## MSN Moesin in Chlorocebus sabaeus

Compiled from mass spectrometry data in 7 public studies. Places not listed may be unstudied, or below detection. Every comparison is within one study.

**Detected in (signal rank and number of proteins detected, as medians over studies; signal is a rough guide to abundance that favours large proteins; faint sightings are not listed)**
  COS-7 cells — no. 51 of 7900 (1 study)
  Vero E6 cells (Chlorocebus sabaeus with Severe acute respiratory syndrome coronavirus 2) — no. 45 of 2900 (6 studies, 6 to 850)
  Vero E6 cells — no. 500 of 5100 (2 studies, 10 to 990)